== Proteins co-purifying with GFP-tagged detour (CG14435) versus GFP alone from Drosophila S2 cells ==

Drosophila S2 cells were transfected to express either the RING-domain E3 ubiquitin ligase detour (CG14435) fused to GFP, or GFP alone. Soluble extracts were then captured on anti-GFP beads. Detour is the fly counterpart of mammalian ZNRF1 and ZNRF2 and has been implicated in regulating autophagy. Proteins enriched with the fusion over GFP alone are candidate detour interactors, such as subunits of the HOPS tethering complex, which drives fusion of autophagosomes and endosomes with lysosomes.

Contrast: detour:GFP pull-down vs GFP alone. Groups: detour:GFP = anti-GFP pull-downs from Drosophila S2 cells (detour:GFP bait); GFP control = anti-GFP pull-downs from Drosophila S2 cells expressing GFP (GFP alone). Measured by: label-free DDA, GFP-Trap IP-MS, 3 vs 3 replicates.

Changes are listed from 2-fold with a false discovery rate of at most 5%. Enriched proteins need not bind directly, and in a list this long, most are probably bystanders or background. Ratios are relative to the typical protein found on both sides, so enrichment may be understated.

Of 2553 proteins compared, 156 were enriched.

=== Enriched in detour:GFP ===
symbol	protein_name	factor
detr	E3 ubiquitin-protein ligase ZNRF1	520-fold
Dmel\CG1951	LD39455p	24-fold
Epg5	Ectopic P granules protein 5 homolog	20-fold
Prestin	FI18412p1	20-fold
Vps24	GH14561p	19-fold
unc-5	Netrin receptor unc-5	15-fold
put	Serine/threonine-protein kinase receptor	14-fold
CG5521	Probable Rho GTPase-activating protein CG5521	13-fold
Hrs	Hepatocyte growth factor-regulated tyrosine kinase substrate	11-fold
Dmel\CG1172	RE42193p	11-fold
Nup93-2	Nuclear pore protein	11-fold
slmb	LD08669p	11-fold
l(3)80Fj	Lethal (3) 80Fj, isoform A	10-fold
brm	ATP-dependent helicase brm	9.9-fold
tho2	THO complex subunit 2	9.2-fold
EP(2)2054	Uncharacterized protein, isoform B	9.2-fold
Sin3A	Paired amphipathic helix protein Sin3a	8.5-fold
Marc	FI02892p	7.1-fold
Dmel\CG4822	FI05267p	6.7-fold
ACSL1	Long-chain-fatty-acid--CoA ligase	6.5-fold
Dmel\CG9175	FI09914p	5.7-fold
kug	Fat-like cadherin-related tumor suppressor homolog	5.5-fold
rod	Rough deal	5.2-fold
CK02656	Uncharacterized protein, isoform B	4.9-fold
abo		4.3-fold

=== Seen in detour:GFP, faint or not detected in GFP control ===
symbol	name	replicates_detected
sax	Receptor protein serine/threonine kinase	3/3
Sema2a	Semaphorin-2A	3/3
RhoGEF2	Rho guanine nucleotide exchange factor 2, isoform G	3/3
Kdm5	Lysine-specific demethylase 5	3/3
Dmel\CG5447	Ras modification protein ERF4	3/3
dnt	Tyrosine-protein kinase Dnt	3/3
fu	Serine/threonine-protein kinase fused	3/3
CT35580	LD10349p	3/3
Hacd2	Very-long-chain (3R)-3-hydroxyacyl-CoA dehydratase	3/3
Tollo	Toll-like receptor Tollo	3/3
Dys	Dystrophin, isoforms A/C/F/G/H	3/3
Sec10	Exocyst complex component 5	3/3
Dmel\CG4554	Uncharacterized protein	3/3
Ppdh	Carbonyl reductase, isoform A	3/3
Pi3K21B	Pi3K21B, isoform B	3/3
egl	Egalitarian, isoform B	3/3
Dmel\CG5346	FI07970p	3/3
rost	Protein rolling stone	3/3
LRR	Leucine-rich repeat, isoform C	3/3
HUWE1	HECT-type E3 ubiquitin transferase	3/3
Pi3K68D	LD28067p	3/3
Nrd1	FI23714p1	3/3
Strip	AT20596p	3/3
mino	Minotaur, isoform B	3/3
MRG15	NuA4 complex subunit EAF3 homolog	3/3
Shark	Tyrosine-protein kinase Shark	3/3
Ubc2	Ubiquitin-conjugating enzyme E2-24 kDa	3/3
dre4	FACT complex subunit spt16	3/3
dgt5	Augmin complex subunit dgt5	3/3
Abcd1	ATP-binding cassette sub-family D member 1	3/3
CG13795-RB	Transporter	3/3
Psf1	DNA replication complex GINS protein PSF1	3/3
5PtaseI	inositol-polyphosphate 5-phosphatase	3/3
Exo70	Exocyst complex component 7	3/3
CG4093	Uncharacterized protein, isoform A	3/3
babo	Receptor protein serine/threonine kinase	3/3
Hel89B	Helicase 89B, isoform B	3/3
NTPase	nucleoside diphosphate phosphatase	3/3
alc	5'-AMP-activated protein kinase subunit beta-1	3/3
Vav	Protein vav	3/3
ArfGAP3	ADP-ribosylation factor GTPase activating protein 3, isoform E	3/3
Dmel\CG17068	LP10161p	3/3
Gyc76C	Receptor-type guanylate cyclase Gyc76C	3/3
Su(var)2-10	Suppressor of variegation 2-10, isoform H	3/3
SREBP	LP12374p	3/3
defl	Integrator complex subunit 7	3/3
Lap1	Protein lap1	3/3
Dmel\CG12171	RE01652p	3/3
THADA	tRNA (32-2'-O)-methyltransferase regulator THADA	3/3
CycK	Cyclin-K	3/3
Helz	Helicase with zinc finger, isoform B	3/3
Mhcl	Myosin heavy chain-like, isoform A	3/3
crol	Crooked legs, isoform D	3/3
RtGEF	Rho-type guanine nucleotide exchange factor, isoform A	3/3
CG6537	DET1- and DDB1-associated protein 1	3/3
Wbp2	WW domain binding protein 2, isoform F	3/3
Jra	Transcription factor Jra	3/3
yellow-b	Protein yellow	3/3
MSBP	LD12946p	3/3
Syx1A	Syntaxin-1A	3/3
Ugalt	UDP-galactose transporter	3/3
Dmel\CG5776	LD25466p	3/3
Arms	Ankyrin repeat-rich membrane spanning, isoform L	3/3
dock	SH2/SH3 adapter protein dreadlocks	3/3
Impbeta11	Importin beta11	3/3
Best1	Bestrophin homolog	3/3
anon-EST:fe1H12	Uncharacterized protein, isoform D	3/3
Atg3	Autophagy-related protein 3	3/3
ca	Claret, isoform A	3/3
gig	Gigas, isoform B	3/3
DmTOM1	Uncharacterized protein, isoform C	3/3
Vps8	Vacuolar protein sorting-associated protein 8 homolog	3/3
Nhe2	Sodium/hydrogen exchanger	3/3
spri	Protein sprint	3/3
Dmel\CG3520	FI21439p1	3/3
Traf4	TNF-receptor-associated factor 4, isoform E	3/3
RNaseZ	Ribonuclease Z, mitochondrial	3/3
l(2)k05819	Lethal (2) k05819, isoform C	3/3
SKI3	LP07472p	3/3
Cdc23	Cyclosome subunit 8	3/3
NM_140022.1	Ubiquitin-protein ligase E3B	3/3
Dmel\CG1146	GH12037p	3/3
Alsin2	Putative RNA-binding protein Alsin2	3/3
alpha-PheRS	Phenylalanine--tRNA ligase alpha subunit	3/3
Dmel\CG31717	AT30094p	3/3
Art3	type I protein arginine methyltransferase	3/3
Dmel\CG15814	FI05221p	3/3
Msh6	Probable DNA mismatch repair protein Msh6	3/3
pnt	ETS-like protein pointed	3/3
Pez	Protein-tyrosine-phosphatase	3/3
BcDNA:SD21019	Guanine nucleotide-binding protein subunit alpha	3/3
Trpm	Transient receptor potential cation channel trpm	3/3
Eph	Receptor protein-tyrosine kinase	3/3
capu	Protein cappuccino	3/3
TTLL12	LD38689p	3/3
CG31915	Glycosyltransferase 25 family member	3/3
CG5741	Uncharacterized protein, isoform G	3/3
Pi4KIIalpha	Phosphatidylinositol 4-kinase type 2	3/3
CG13372	LD21943p	3/3
Dmel\CG5112	LD38433p	3/3
CG3558	FHIP family protein CG3558	3/3
Trm7-32	tRNA (cytidine(32)-2'-O)-methyltransferase	3/3
Nopp140	Nopp140, isoform B	3/3
Usp32	Ubiquitin carboxyl-terminal hydrolase 32	3/3
Rip11	GH05001p	3/3
Ctu1	Cytoplasmic tRNA 2-thiolation protein 1	3/3
stc	Protein shuttle craft	3/3
dgt3	Augmin complex subunit dgt3	3/3
Ire1	non-specific serine/threonine protein kinase	3/3
Cmtr1	Cap-specific mRNA (nucleoside-2'-O-)-methyltransferase 1	3/3
retm	Protein real-time	3/3
Tlk	non-specific serine/threonine protein kinase	3/3
Ptp99A	Tyrosine-protein phosphatase 99A	3/3
S	Protein Star	3/3
mri	Mrityu, isoform E	3/3
lat		3/3
Dmel\CG9257	Malectin domain-containing protein	3/3
Adck1	AarF domain-containing kinase 1	3/3
ZnT63C	LD22804p	3/3
smo	Protein smoothened	3/3
CG6316	LD47413p	3/3
Tbce	Tubulin-specific chaperone E	3/3
dRNF34	Uncharacterized protein, isoform A	3/3
drongo	Drongo, isoform I	3/3
Tpr2	RH52721p	3/3
AdipoR	Adiponectin receptor protein	3/3
mindy3	Ubiquitin carboxyl-terminal hydrolase MINDY-3 homolog	3/3
unk	RING finger protein unkempt	3/3
yuri	Yuri gagarin, isoform D	3/3
Gapdh1	Glyceraldehyde-3-phosphate dehydrogenase 1	3/3
Dmel\CG5608	Protein VAC14 homolog	3/3

The bait itself is by far the most enriched protein, and it is annotated here by its mammalian homologue name. Endosomal sorting factors Hrs and the ESCRT-III subunit Vps24 co-purify with it, as does the late-stage autophagy factor Epg5, alongside many transmembrane receptors and signalling proteins such as unc-5, put, sax, Tollo, Sema2a and dnt, which fits a membrane- and endosome-associated bait. Co-purification with an overexpressed tagged bait does not show direct binding, and some partners may reflect shared membranes rather than specific complexes.